**Transmembrane p24 trafficking protein 2 (TMED2), Chlorocebus sabaeus**

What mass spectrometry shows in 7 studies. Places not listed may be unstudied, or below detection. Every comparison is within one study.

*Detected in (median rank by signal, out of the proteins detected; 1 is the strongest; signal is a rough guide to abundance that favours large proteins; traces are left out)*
- COS-7 cells: rank 1700 of 7900 (1 study)
- Vero E6 cells (Chlorocebus sabaeus with Severe acute respiratory syndrome coronavirus 2): rank 1200 of 2900 (6 studies, 450 to 3700)
- Vero E6 cells: rank 2400 of 4000 (1 study)